glutamine synthetase (A0A3Q7IRF8) in Solanum lycopersicum

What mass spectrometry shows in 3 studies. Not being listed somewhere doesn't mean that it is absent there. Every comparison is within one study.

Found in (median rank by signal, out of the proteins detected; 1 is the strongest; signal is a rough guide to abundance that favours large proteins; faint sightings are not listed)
- stamen	rank 1200 of 2100 (1 study)
- leaf	rank 1200 of 2100 (1 study)

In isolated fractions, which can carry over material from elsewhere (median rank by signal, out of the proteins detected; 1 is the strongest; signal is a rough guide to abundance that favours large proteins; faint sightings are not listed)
- phloem exudate	rank 560 of 1900 (1 study)